# VTC3 (Vacuolar transporter chaperone) in Candida albicans [A0A1D8PSJ6]

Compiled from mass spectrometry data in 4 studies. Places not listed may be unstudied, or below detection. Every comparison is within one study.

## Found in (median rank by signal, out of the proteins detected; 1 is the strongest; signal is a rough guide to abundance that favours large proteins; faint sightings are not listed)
- cultured cells	#1200 of 3800 (2 studies, 1200 to 1300)
- bone marrow-derived macrophages (Mus musculus with Candida albicans)	#2800 of 9300 (1 study)

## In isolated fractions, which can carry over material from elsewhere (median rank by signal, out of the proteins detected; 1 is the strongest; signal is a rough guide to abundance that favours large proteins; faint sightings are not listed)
- cultured cells, mitochondria	#280 of 2000 (1 study)

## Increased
- Candida albicans SC5314 cells | Lee medium vs YNB minimal medium | 1.9x (n=4)